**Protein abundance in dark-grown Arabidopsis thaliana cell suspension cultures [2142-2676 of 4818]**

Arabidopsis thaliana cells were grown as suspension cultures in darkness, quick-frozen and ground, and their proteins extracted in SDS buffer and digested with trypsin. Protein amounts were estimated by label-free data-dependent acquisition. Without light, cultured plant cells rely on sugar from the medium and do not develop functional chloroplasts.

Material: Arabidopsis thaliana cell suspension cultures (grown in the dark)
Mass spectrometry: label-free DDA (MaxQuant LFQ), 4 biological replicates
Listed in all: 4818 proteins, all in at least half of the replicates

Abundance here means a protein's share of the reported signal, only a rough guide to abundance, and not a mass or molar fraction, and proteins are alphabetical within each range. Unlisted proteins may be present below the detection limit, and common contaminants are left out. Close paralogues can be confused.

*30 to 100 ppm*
gene_or_accession,protein
ABCB1,ABC transporter B family member 1
ABH1,Nuclear cap-binding protein subunit 1
ACA11,"Putative calcium-transporting ATPase 11, plasma membrane-type"
ACLB-2,ATP-citrate synthase beta chain protein 2
ACP1,"Acyl carrier protein 1, chloroplastic"
ACX1.2,Putative peroxisomal acyl-coenzyme A oxidase 1.2
AGD3,ADP-ribosylation factor GTPase-activating protein AGD3
AGT2,"Alanine--glyoxylate aminotransferase 2 homolog 1, mitochondrial"
AHA3,"ATPase 3, plasma membrane-type"
AIG2A,Protein AIG2 A
AIR9,187-kDa microtubule-associated protein AIR9
AK2,"Aspartokinase 2, chloroplastic"
ALB3L3,"ALBINO3-like protein 3, mitochondrial"
ALEU,Thiol protease aleurain
AMI1,Amidase 1
AMSH3,AMSH-like ubiquitin thioesterase 3
AOC4,"Allene oxide cyclase 4, chloroplastic"
AOX1C,"Ubiquinol oxidase 1c, mitochondrial"
APF2,Aspartyl protease family protein 2
APL2,"Glucose-1-phosphate adenylyltransferase large subunit 2, chloroplastic"
ARC6,"Protein ACCUMULATION AND REPLICATION OF CHLOROPLASTS 6, chloroplastic"
ARI13,Probable E3 ubiquitin-protein ligase ARI13
ARID3,AT-rich interactive domain-containing protein 3
ASE2,"Amidophosphoribosyltransferase 2, chloroplastic"
AT1G03220.1,Eukaryotic aspartyl protease family protein
At1g03680,"Thioredoxin M1, chloroplastic"
At1g04190,Tetratricopeptide repeat (TPR)-like superfamily protein
At1g04430,Probable methyltransferase PMT8
At1g05270,TraB family protein
At1g06650,1-aminocyclopropane-1-carboxylate oxidase homolog 3
At1g07830,ribosomal protein L29 family protein
AT1G11360,Adenine nucleotide alpha hydrolases-like superfamily protein
AT1G11930,Putative pyridoxal phosphate-dependent enzyme%2C YBL036C type
At1g14650,Probable splicing factor 3A subunit 1
AT1G15060,alpha/beta hydrolase family protein
AT1G15200,protein-protein interaction regulator family protein
AT1G15420.2,WD repeat protein
AT1G15790,mediator of RNA polymerase II transcription subunit 15a-like protein
At1g16210,coiled-coil protein
AT1G22970,cyclin-D1-binding protein
At1g23280,MAK16 protein-like protein
At1g24050,RNA-processing%2C Lsm domain-containing protein
AT1G24095,Putative thiol-disulfide oxidoreductase DCC
AT1G24240,Ribosomal protein L19 family protein
At1g26170,ARM repeat superfamily protein
At1g28350,"Tyrosine--tRNA ligase 2, cytoplasmic"
AT1G33030,O-methyltransferase family protein
At1g33680,KH domain-containing protein
At1g33780,electron transporter%2C putative (DUF179)
At1g33810,zinc finger/BTB domain protein
AT1G34220.2,Regulator of Vps4 activity in the MVB pathway protein
AT1G36390.2,Co-chaperone GrpE family protein
At1g48440,B-cell receptor-associated 31-like protein
AT1G48620.1,high mobility group A5
At1g52600,Peptidase S24/S26A/S26B/S26C family protein
AT1G55840,Sec14p-like phosphatidylinositol transfer family protein
AT1G56700,Peptidase C15%2C pyroglutamyl peptidase I-like protein
AT1G60620,RNA polymerase I subunit 43
At1g61690,phosphoinositide binding protein
At1g65030,Transducin/WD40 repeat-like superfamily protein
At1g65220,ARM repeat superfamily protein
At1g68300,Adenine nucleotide alpha hydrolases-like superfamily protein
AT1G74910.1,ADP-glucose pyrophosphorylase family protein
At1g76820,eukaryotic translation initiation factor 2 (eIF-2) family protein
AT1G78780,pathogenesis-related family protein
At1g79390,centrosomal protein
At1g80480,plastid transcriptionally active 17
AT1G80620.1,S15/NS1%2C RNA-binding protein
At2g02050,NADH dehydrogenase [ubiquinone] 1 beta subcomplex subunit 7
AT2G04280.1,calcium ion-binding protein
AT2G14835,RING/U-box superfamily protein
At2g15900,phox domain-containing protein
At2g18510,RNA-binding (RRM/RBD/RNP motifs) family protein
At2g18520,"Pentatricopeptide repeat-containing protein At2g18520, mitochondrial"
At2g20690,lumazine-binding family protein
AT2G21385,Uncharacterized protein
AT2G22795,Uncharacterized protein
AT2G23820,Metal-dependent phosphohydrolase
At2g25280,AmmeMemoRadiSam system protein B
AT2G25910,3-5 exonuclease domain-containing protein / K homology domain-containing protein / KH domain-containing protein
At2g26230,Uricase
At2g27680,NAD(P)-linked oxidoreductase superfamily protein
At2g28430,zinc finger%2C C3HC4 type family protein
At2g32240,early endosome antigen
At2g33410,RNA-binding (RRM/RBD/RNP motifs) family protein
At2g33590,NAD(P)-binding Rossmann-fold superfamily protein
At2g33840,"Tyrosine--tRNA ligase 1, cytoplasmic"
At2g34460,"Uncharacterized protein At2g34460, chloroplastic"
At2g34970,Trimeric LpxA-like enzyme
At2g35450,catalytic/ hydrolase
At2g38710,Uncharacterized protein At2g38710
At2g39270,"Probable adenylate kinase 6, chloroplastic"
At2g40600,appr-1-p processing enzyme family protein
At2g44525,NADH dehydrogenase ubiquinone 1 alpha subcomplex assembly factor-like protein (DUF498/DUF598)
At2g47680,DExH-box ATP-dependent RNA helicase DExH8
AT2G47960.1,trafficking protein particle complex subunit-like protein
AT3G01130,ATP synthase E chain
At3g01520,Universal stress protein A-like protein
At3g02420,dihydroflavonol 4-reductase/flavanone protein
AT3G03270,Adenine nucleotide alpha hydrolases-like superfamily protein
AT3G04830,Protein prenylyltransferase superfamily protein
AT3G05000.1,Transport protein particle (TRAPP) component
At3g06530,Uncharacterized protein At3g06530
At3g06610,DNA-binding enhancer protein-like protein
AT3G07090,PPPDE putative thiol peptidase family protein
AT3G12640,RNA binding (RRM/RBD/RNP motifs) family protein
AT3G12915.1,Ribosomal protein S5/Elongation factor G/III/V family protein
AT3G14610.1,cytochrome P450%2C family 72%2C subfamily A%2C polypeptide 7
At3g15020,"Malate dehydrogenase 2, mitochondrial"
At3g15260,Probable protein phosphatase 2C 39
AT3G15690.2,Single hybrid motif superfamily protein
AT3G16565,threonyl and alanyl tRNA synthetase second additional domain-containing protein
AT3G16760,Tetratricopeptide repeat (TPR)-like superfamily protein
At3g18580,Nucleic acid-binding%2C OB-fold-like protein
AT3G18760,Translation elongation factor EF1B/ribosomal protein S6 family protein
At3g18790,pre-mRNA-splicing factor ISY1-like protein
At3g18940,clast3-like protein
At3g19508,LYR motif-containing protein At3g19508
AT3G19990,E3 ubiquitin-protein ligase
AT3G22980,Ribosomal protein S5/Elongation factor G/III/V family protein
At3g23620,Ribosome production factor 2 homolog
At3g25940,TFIIB zinc-binding protein
At3g27400,Putative pectate lyase 11
AT3G28720,transmembrane protein
At3g29075,glycine-rich protein
AT3G32930,6%2C7-dimethyl-8-ribityllumazine synthase
AT3G47630,translocator assembly/maintenance protein
AT3G50370,Uncharacterized protein
At3g52470,Late embryogenesis abundant (LEA) hydroxyproline-rich glycoprotein family
At3g52570,alpha/beta-Hydrolases superfamily protein
At3g55605,Mitochondrial glycoprotein family protein
AT3G61990.1,S-adenosyl-L-methionine-dependent methyltransferases superfamily protein
At4g01990,"Pentatricopeptide repeat-containing protein At4g01990, mitochondrial"
At4g02580,"NADH dehydrogenase [ubiquinone] flavoprotein 2, mitochondrial"
AT4G04320,malonyl-CoA decarboxylase family protein
AT4G08320,Tetratricopeptide repeat (TPR)-like superfamily protein
AT4G10050,esterase/lipase/thioesterase family protein
At4g11860,FAM63A-like protein (DUF544)
At4g12770,Auxilin-related protein 2
AT4G12790,P-loop containing nucleoside triphosphate hydrolases superfamily protein
At4g13200,"Uncharacterized protein At4g13200, chloroplastic"
At4g13720,Inosine triphosphate pyrophosphatase
AT4G14000.1,Putative methyltransferase family protein
At4g15770,RNA binding protein
AT4G16060.1,hypothetical protein
At4g16800,"Probable enoyl-CoA hydratase 2, mitochondrial"
At4g18930,Cyclic phosphodiesterase
AT4G21110,G10 family protein
AT4G22285,Ubiquitin C-terminal hydrolases superfamily protein
AT4G22530,S-adenosyl-L-methionine-dependent methyltransferases superfamily protein
At4g23760,Cox19-like CHCH family protein
At4g29670,"Thioredoxin-like 2-2, chloroplastic"
AT4G30480.2,Tetratricopeptide repeat (TPR)-like superfamily protein
AT4G31210,DNA topoisomerase%2C type IA%2C core
At4g32260,ATPase%2C F0 complex%2C subunit B/B%2C bacterial/chloroplast
At4g32285,Probable clathrin assembly protein At4g32285
AT4G33360,NAD(P)-binding Rossmann-fold superfamily protein
AT4G39150,DNAJ heat shock N-terminal domain-containing protein
AT4G39680,SAP domain-containing protein
At4g39880,Ribosomal protein L23/L15e family protein
AT5G01390,DNAJ heat shock family protein
AT5G02740,Ribosomal protein S24e family protein
AT5G05670,signal recognition particle binding protein
At5g06060,Tropinone reductase homolog At5g06060
At5g06830,CDK5RAP3 protein homolog
AT5G08450.3,zinc finger CCCH domain protein
AT5G08570.3,Pyruvate kinase family protein
At5g09300,"2-oxoisovalerate dehydrogenase subunit alpha 2, mitochondrial"
AT5G09390,CD2-binding protein-like protein
AT5G10070,RNase L inhibitor protein-like protein
At5g12320,ankyrin repeat family protein
AT5G13310,(thale cress) hypothetical protein
AT5G13360,Auxin-responsive GH3 family protein
At5g14105,Transmembrane protein
At5g14240,Thioredoxin superfamily protein
At5g15025,paired amphipathic helix Sin3-like protein
AT5G15610,Proteasome component (PCI) domain protein
AT5G16280.2,Tetratricopeptide repeat (TPR)-like superfamily protein
AT5G17270.1,Protein prenylyltransferase superfamily protein
At5g18400,Anamorsin homolog
At5g19150,ATP-dependent (S)-NAD(P)H-hydrate dehydratase
At5g19370,"Rhodanese-like/PpiC domain-containing protein 12, chloroplastic"
At5g20200,nucleoporin-like protein
At5g23400,Leucine-rich repeat (LRR) family protein
AT5G23600,RNA 2-phosphotransferase%2C Tpt1 / KptA family
AT5G24165,(thale cress) hypothetical protein
At5g24490,30S ribosomal protein
At5g24690,plant/protein%2C putative (DUF3411)
At5g27450,Mevalonate kinase
At5g28740,Tetratricopeptide repeat (TPR)-like superfamily protein
AT5G35430.1,Tetratricopeptide repeat (TPR)-like superfamily protein
AT5G37475,Translation initiation factor eIF3 subunit
AT5G37530.2,NAD(P)-binding Rossmann-fold superfamily protein
At5g38840,SMAD/FHA domain-containing protein
At5g38890,Nucleic acid-binding%2C OB-fold-like protein
AT5G40080,Mitochondrial ribosomal protein L27
At5g42100,"Glucan endo-1,3-beta-glucosidase 10"
At5g42850,Thioredoxin-like protein Clot
At5g49930,zinc knuckle (CCHC-type) family protein
AT5G51220,ubiquinol-cytochrome C chaperone family protein
At5g55140,ribosomal protein L30 family protein
At5g56260,Putative 4-hydroxy-4-methyl-2-oxoglutarate aldolase 3
AT5G57860.3,Ubiquitin-like superfamily protein
AT5G57950,26S proteasome regulatory subunit
At5g58030,Transport protein particle (TRAPP) component
At5g58110,chaperone binding / ATPase activator
At5g64430,Octicosapeptide/Phox/Bem1p family protein
AT5G64670.1,Ribosomal protein L18e/L15 superfamily protein
AT5G66920.1,SKU5 similar 17
ATG3,Autophagy-related protein 3
ATG8F,Autophagy-related protein 8f
ATJ13,Chaperone protein dnaJ 13
ATPD,"ATP synthase subunit delta, chloroplastic"
ATR2,NADPH--cytochrome P450 reductase 2
B''ALPHA,Serine/threonine protein phosphatase 2A regulatory subunit B''alpha
BHP,Serine/threonine-protein kinase 12
BOLA4,"Protein BOLA4, chloroplastic/mitochondrial"
BON2,Protein BONZAI 2
BOP1,Ribosome biogenesis protein BOP1 homolog
BSK7,Serine/threonine-protein kinase BSK7
BSL3,Serine/threonine-protein phosphatase BSL3
BXL6,Probable beta-D-xylosidase 6
C50,Chaperone protein dnaJ 50
CALS10,Callose synthase 10
CAR8,Protein C2-DOMAIN ABA-RELATED 8
CB5LP,Cytochrome B5-like protein
CCR4-1,Carbon catabolite repressor protein 4 homolog 1
CCR4-6,Carbon catabolite repressor protein 4 homolog 6
CDC5,Cell division cycle 5-like protein
CFIS2,Pre-mRNA cleavage factor Im 25 kDa subunit 2
CIPK26,CBL-interacting serine/threonine-protein kinase 26
CKS1,Cyclin-dependent kinases regulatory subunit 1
CLC2,Clathrin light chain 2
CLPB1,Chaperone protein ClpB1
clpP1,Chloroplastic ATP-dependent Clp protease proteolytic subunit 1
CLPR2,"ATP-dependent Clp protease proteolytic subunit-related protein 2, chloroplastic"
CLPT2,"ATP-dependent Clp protease ATP-binding subunit CLPT2, chloroplastic"
CM3,"Chorismate mutase 3, chloroplastic"
COG3,Conserved oligomeric Golgi complex subunit 3
COX15,Heme A synthase COX15
COX6B-3,Cytochrome c oxidase subunit 6b-3
CP33,"RNA-binding protein CP33, chloroplastic"
CPA,N-carbamoylputrescine amidase
CPK1,Calcium-dependent protein kinase 1
CPK29,Calcium-dependent protein kinase 29
CPN60A2,"Chaperonin 60 subunit alpha 2, chloroplastic"
CSN6A,COP9 signalosome complex subunit 6a
CSP4,Cold shock domain-containing protein 4
CSU1,E3 ubiquitin-protein ligase CSU1
CXE5,Probable carboxylesterase 5
CYP21-3,"Peptidyl-prolyl cis-trans isomerase CYP21-3, mitochondrial"
CYP51G1,Sterol 14-demethylase
DAAT,"D-amino-acid transaminase, chloroplastic"
DCAF1,DDB1- and CUL4-associated factor homolog 1
DEX1,Protein DEFECTIVE IN EXINE FORMATION 1
DOT2,SART-1 family protein DOT2
DRT102,DNA damage-repair/toleration protein DRT102
DVR,"Divinyl chlorophyllide a 8-vinyl-reductase, chloroplastic"
DWF5,7-dehydrocholesterol reductase
ECT1,YTH domain-containing protein ECT1
EIF(ISO)4E,Eukaryotic translation initiation factor isoform 4E
ELP1,Elongator complex protein 1
ENODL13,Early nodulin-like protein 13
ESV1,"Protein EARLY STARVATION 1, chloroplastic"
EXLA2,Expansin-like A2
EXO84B,Exocyst complex component EXO84B
EXPA1,Expansin-A1
FACE1,CAAX prenyl protease 1 homolog
FATA,"Oleoyl-acyl carrier protein thioesterase 1, chloroplastic"
FAX2,"Protein FATTY ACID EXPORT 2, chloroplastic"
FBA2,"Fructose-bisphosphate aldolase 2, chloroplastic"
FDM1,Factor of DNA methylation 1
FEN1,Flap endonuclease 1
FER2,"Ferritin-2, chloroplastic"
FIM5,Fimbrin-5
FIP37,FKBP12-interacting protein of 37 kDa
FIS1A,Mitochondrial fission 1 protein A
FLA13,Fasciclin-like arabinogalactan protein 13
FLA8,Fasciclin-like arabinogalactan protein 8
FLK,Flowering locus K homology domain
FTSH10,"ATP-dependent zinc metalloprotease FTSH 10, mitochondrial"
G6PD3,"Glucose-6-phosphate 1-dehydrogenase 3, chloroplastic"
GATA,"Glutamyl-tRNA(Gln) amidotransferase subunit A, chloroplastic/mitochondrial"
GCD1,Small ribosomal subunit protein mS75
GET3A,ATPase GET3A
GLCNAC1PUT2,UDP-N-acetylglucosamine diphosphorylase 2
GLTP1,Glycolipid transfer protein 1
GRIP,Protein GRIP
GRV2,DnaJ homolog subfamily C GRV2
GSNAP,Gamma-soluble NSF attachment protein
HDA6,Histone deacetylase 6
HGO,"Homogentisate 1,2-dioxygenase"
HIPP33,Heavy metal-associated isoprenylated plant protein 33
HLP,Large ribosomal subunit protein uL14mz
HOS1,E3 ubiquitin-protein ligase HOS1
HPAT1,Hydroxyproline O-arabinosyltransferase 1
HPD,4-hydroxyphenylpyruvate dioxygenase
I-2,Protein phosphatase inhibitor 2
ICP55,"Intermediate cleaving peptidase 55, mitochondrial"
IF3-1,"Translation initiation factor IF3-1, mitochondrial"
ILL1,IAA-amino acid hydrolase ILR1-like 1
IMPA6,Importin subunit alpha-6
IPK,Isopentenyl phosphate kinase
IPS1,Inositol-3-phosphate synthase isozyme 1
ISPF,"2-C-methyl-D-erythritol 2,4-cyclodiphosphate synthase, chloroplastic"
JAR1,Jasmonoyl--L-amino acid synthetase JAR1
KCR1,Very-long-chain 3-oxoacyl-CoA reductase 1
KIN14B,Kinesin-like protein KIN-14B
KOC1,Protein KINASE OF THE OUTER CHLOROPLAST MEMBRANE 1
KPHMT2,"3-methyl-2-oxobutanoate hydroxymethyltransferase 2, mitochondrial"
LARP1C,La-related protein 1C
LIP5,Protein HOMOLOG OF MAMMALIAN LYST-INTERACTING PROTEIN 5
LIS,U4/U6 small nuclear ribonucleoprotein PRP4-like protein
LSG1-1,GTPase LSG1-1
LSH10,Protein LIGHT-DEPENDENT SHORT HYPOCOTYLS 10
LSM2,Sm-like protein LSM2
LSM8,Sm-like protein LSM8
LYSA1,"Diaminopimelate decarboxylase 1, chloroplastic"
MAEA,Protein MAEA homolog
MAP1B,"Methionine aminopeptidase 1B, chloroplastic"
MCCA,"Methylcrotonoyl-CoA carboxylase subunit alpha, mitochondrial"
MET1,"Protein MET1, chloroplastic"
MKK4,Mitogen-activated protein kinase kinase 4
MOCS3,Adenylyltransferase and sulfurtransferase MOCS3
MORF6,"Multiple organellar RNA editing factor 6, mitochondrial"
MOS11,Protein MODIFIER OF SNC1 11
MPK16,Mitogen-activated protein kinase 16
MPPalpha2,"Probable mitochondrial-processing peptidase subunit alpha-2, chloroplastic/mitochondrial"
MRF2,MA3 DOMAIN-CONTAINING TRANSLATION REGULATORY FACTOR 2
MSBP2,Membrane steroid-binding protein 2
MSI3,WD-40 repeat-containing protein MSI3
MTN1,5'-methylthioadenosine nucleosidase
MTPC4,Metal tolerance protein C4
MTV1,Protein MODIFIED TRANSPORT TO THE VACUOLE 1
NAD-ME1,"NAD-dependent malic enzyme 1, mitochondrial"
NAT7,Nucleobase-ascorbate transporter 7
NBP35,Cytosolic Fe-S cluster assembly factor NBP35
NFD3,Small ribosomal subunit protein uS11m
NIC1,Nicotinamidase 1
NOC2,Nucleolar complex-associated protein 2
NOP2A,25S rRNA (cytosine-C(5))-methyltransferase NOP2A
NOP2B,26S rRNA (cytosine-C(5))-methyltransferase NOP2B
NPF8.3,Protein NRT1/ PTR FAMILY 8.3
NRPB9B,"DNA-directed RNA polymerases II, IV and V subunit 9B"
NSN1,Guanine nucleotide-binding protein-like NSN1
NUP133,Nuclear pore complex protein NUP133
NUP205,Nuclear pore complex protein NUP205
NUP214,Nuclear pore complex protein NUP214
NUP50B,Nuclear pore complex protein NUP50B
NUP62,Nuclear pore complex protein NUP62
NUP93A,Nuclear pore complex protein NUP93A
NUP98A,Nuclear pore complex protein NUP98A
OMT1,Flavone 3'-O-methyltransferase 1
OPR3,12-oxophytodienoate reductase 3
OVA2,"Isoleucine--tRNA ligase, chloroplastic/mitochondrial"
OVA3,"Glutamate--tRNA ligase, chloroplastic/mitochondrial"
OVA7,"Serine--tRNA ligase, chloroplastic/mitochondrial"
P4H1,Prolyl 4-hydroxylase 1
P4H4,Probable prolyl 4-hydroxylase 4
P67,"Pentatricopeptide repeat-containing protein At4g16390, chloroplastic"
PAB5,Polyadenylate-binding protein 5
PABN2,Polyadenylate-binding protein 2
PAHX,Phytanoyl-CoA dioxygenase
PAO,"Pheophorbide a oxygenase, chloroplastic"
PAP12,Fe(3+)-Zn(2+) purple acid phosphatase 12
PAP4,"Probable plastid-lipid-associated protein 4, chloroplastic"
PAP5,"Probable plastid-lipid-associated protein 5, chloroplastic"
PATL2,Patellin-2
PBE2,Proteasome subunit beta type-5-B
PCBER1,Phenylcoumaran benzylic ether reductase 1
PCNA2,Proliferating cell nuclear antigen 2
PDCB4,PLASMODESMATA CALLOSE-BINDING PROTEIN 4
PDIL1-5,Protein disulfide isomerase-like 1-5
PDIL5-4,Protein disulfide-isomerase 5-4
PDS5A,Sister chromatid cohesion protein PDS5 homolog A
PER17,Peroxidase 17
petA,Cytochrome f
petC,"Cytochrome b6-f complex iron-sulfur subunit, chloroplastic"
PETs,"Polyprotein of EF-Ts, chloroplastic"
PEX22,Peroxisome biogenesis protein 22
PEX7,Peroxisome biogenesis protein 7
PFD5,Prefoldin subunit 5
PFD6,Prefoldin subunit 6
PFP-BETA2,Pyrophosphate--fructose 6-phosphate 1-phosphotransferase subunit beta 2
PGLP2,Phosphoglycolate phosphatase 2
PGMP,"Phosphoglucomutase, chloroplastic"
PHT1-4,Inorganic phosphate transporter 1-4
PIP2-7,Aquaporin PIP2-7
PIRL9,Plant intracellular Ras-group-related LRR protein 9
PK,Pyridoxal kinase
PLDALPHA2,Phospholipase D alpha 2
PLDDELTA,Phospholipase D delta
PLP3B,Thioredoxin domain-containing protein PLP3B
PPA4,Soluble inorganic pyrophosphatase 4
PPCS1/PPCS2,Phosphopantothenate--cysteine ligase 1
PPOX2,"Protoporphyrinogen oxidase 2, chloroplastic/mitochondrial"
PRF2,Profilin-2
PRMT10,Protein arginine N-methyltransferase PRMT10
PRMT13,Probable histone-arginine methyltransferase 1.3
PRMT3,Probable protein arginine N-methyltransferase 3
PRP31,U4/U6 small nuclear ribonucleoprotein Prp31 homolog
PRP40A,Pre-mRNA-processing protein 40A
PSBO1,"Oxygen-evolving enhancer protein 1-1, chloroplastic"
PUX10,Plant UBX domain-containing protein 10
PUX2,Plant UBX domain-containing protein 2
PUX4,Plant UBX domain-containing protein 4
PVA21,Vesicle-associated protein 2-1
RABA1B,Ras-related protein RABA1b
RABA1D,Ras-related protein RABA1d
RABA4A,Ras-related protein RABA4a
RABA4B,Ras-related protein RABA4b
RABA5C,Ras-related protein RABA5c
RABF1,Ras-related protein RABF1
RANBP1B,Ran-binding protein 1 homolog b
RANBPM,Ran-binding protein M homolog
RAP74,Transcription initiation factor IIF subunit alpha
RBCS-2B/RBCS-3B/RBCS-1B,"Ribulose bisphosphate carboxylase small subunit 2B, chloroplastic"
RBG4,"Glycine-rich RNA-binding protein 4, mitochondrial"
RBG6,Small ribosomal subunit protein mS86
RBM25,RNA-binding motif protein 25
RBSK,Ribokinase
RDL2,Probable cysteine protease RDL2
RE,"Protein RETICULATA, chloroplastic"
RER1,"Protein RETICULATA-RELATED 1, chloroplastic"
RFC2,Replication factor C subunit 2
RFC4,Replication factor C subunit 4
RH14,DEAD-box ATP-dependent RNA helicase 14
RH24,DEAD-box ATP-dependent RNA helicase 24
RH26,DEAD-box ATP-dependent RNA helicase 26
RH28,DEAD-box ATP-dependent RNA helicase 28
RH34,DEAD-box ATP-dependent RNA helicase 34
RH39,DEAD-box ATP-dependent RNA helicase 39
RHON1,"Rho-N domain-containing protein 1, chloroplastic"
RIBA2,"Monofunctional riboflavin biosynthesis protein RIBA 2, chloroplastic"
RICE1,Protein RISC-INTERACTING CLEARING 3'-5' EXORIBONUCLEASE 1
RNS1,Ribonuclease 1
RPE,"Ribulose-5-phosphate-3-epimerase, chloroplastic"
RPL1,Large ribosomal subunit protein uL1c
RPL2-C,"Large ribosomal subunit protein uL2my, C-terminal part"
RPL35AB/RPL35AA,Large ribosomal subunit protein eL33z
RPL5,Large ribosomal subunit protein uL5c
RPL7A,Large ribosomal subunit protein uL30z
RPL9D,Large ribosomal subunit protein uL6x
RPN1B,26S proteasome non-ATPase regulatory subunit 2 homolog B
RPS11B,Small ribosomal subunit protein uS17y
RPS13,Small ribosomal subunit protein uS13m
RPS19,Small ribosomal subunit protein uS19m
RPS26C,Small ribosomal subunit protein eS26x
rps3,Small ribosomal subunit protein uS3c
RPS3B,Small ribosomal subunit protein uS3y
RPS4,Small ribosomal subunit protein uS4m
RPS9M,Small ribosomal subunit protein uS9m
RS2Z32,Serine/arginine-rich splicing factor RS2Z32
RSA1,Protein SHORT ROOT IN SALT MEDIUM 1
RTNLB2,Reticulon-like protein B2
RTNLB5,Reticulon-like protein B5
RUK,Serine/threonine-protein kinase RUNKEL
RZ1A,Glycine-rich RNA-binding protein RZ1A
S-ACP-DES1,"Stearoyl-[acyl-carrier-protein] 9-desaturase 1, chloroplastic"
SAT5,Serine acetyltransferase 5
SBE2.2,"1,4-alpha-glucan-branching enzyme 2-2, chloroplastic/amyloplastic"
SCAMP4,Secretory carrier-associated membrane protein 4
SDH6,"Succinate dehydrogenase subunit 6, mitochondrial"
SEC23A,Protein transport protein SEC23 A
SEC23D,Protein transport protein SEC23 D
SEC24C,Protein transport protein SEC24 C
SH3P2,SH3 domain-containing protein 2
SH3P3,SH3 domain-containing protein 3
SMC3,Structural maintenance of chromosomes protein 3
SMD3A,Small nuclear ribonucleoprotein SmD3a
SMT1,Cycloartenol-C-24-methyltransferase
SOQ1,"Protein SUPPRESSOR OF QUENCHING 1, chloroplastic"
SP1L3,Protein SPIRAL1-like 3
SPK1,Guanine nucleotide exchange factor SPIKE 1
SRK2D/SRK2E,Serine/threonine-protein kinase SRK2D
SRP19,Signal recognition particle 19 kDa protein
SSL10,Protein STRICTOSIDINE SYNTHASE-LIKE 10
SUMO2,Small ubiquitin-related modifier 2
SUR1,S-alkyl-thiohydroximate lyase SUR1
SUS3,Sucrose synthase 3
SWA1,Protein SLOW WALKER 1
SYD,Chromatin structure-remodeling complex protein SYD
SYP121,Syntaxin-121
SYP22,Syntaxin-22
SYP71,Syntaxin-71
SYT5,Synaptotagmin-5
TAP46,PP2A regulatory subunit TAP46
TENA_E,Bifunctional TENA-E protein
TFCD,Tubulin-folding cofactor D
TIC22,"Protein TIC 22, chloroplastic"
TIF3D1,Eukaryotic translation initiation factor 3 subunit D
TIG,"Trigger factor-like protein TIG, Chloroplastic"
TMN11,Transmembrane 9 superfamily member 11
TMN7,Transmembrane 9 superfamily member 7
TOL2,TOM1-like protein 2
TOL9,TOM1-like protein 9
TOM20-2,Mitochondrial import receptor subunit TOM20-2
TOM20-3,Mitochondrial import receptor subunit TOM20-3
TOM2A,Tobamovirus multiplication protein 2A
TOM5,Mitochondrial import receptor subunit TOM5 homolog
TPS5,"Alpha,alpha-trehalose-phosphate synthase [UDP-forming] 5"
TRN2,Protein TORNADO 2
TRX8,Thioredoxin H8
TUBB8,Tubulin beta-8 chain
U2AF35B/U2AF35A,Splicing factor U2af small subunit B
U2AF65A,Splicing factor U2af large subunit A
UBA2C,UBP1-associated protein 2C
UBC2/UBC1,Ubiquitin-conjugating enzyme E2 2
UBC30,Ubiquitin-conjugating enzyme E2 30
UBL5,Ubiquitin-like protein 5
UGD4,UDP-glucose 6-dehydrogenase 4
UGLYAH,(S)-ureidoglycine aminohydrolase
UGT87A2,UDP-glycosyltransferase 87A2
UPL3,E3 ubiquitin-protein ligase UPL3
URH2,Probable uridine nucleosidase 2
UXS3,UDP-glucuronic acid decarboxylase 3
VHA-a1,V-type proton ATPase subunit a1
VHA-B2,V-type proton ATPase subunit B2
VHA-F,V-type proton ATPase subunit F
VLN4,Villin-4
VPS2.2,Vacuolar protein sorting-associated protein 2 homolog 2
VPS26B,Vacuolar protein sorting-associated protein 26B
VPS35A,Vacuolar protein sorting-associated protein 35A
VPS45,Vacuolar protein sorting-associated protein 45 homolog
VPS52,Vacuolar protein sorting-associated protein 52 A
WIT1,WPP domain-interacting tail-anchored protein 1
XCT,Protein XAP5 CIRCADIAN TIMEKEEPER
XRCC4,DNA repair protein XRCC4
XXT1,Xyloglucan 6-xylosyltransferase 1
YCF54,"Protein YCF54, chloroplastic"

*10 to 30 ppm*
symbol,protein_name
ARI5,Probable E3 ubiquitin-protein ligase ARI5
CDKB2-1,Cyclin-dependent kinase B2-1
NBR1,Protein NBR1 homolog
PTI13,PTI1-like tyrosine-protein kinase 3
SRC2,Protein SRC2 homolog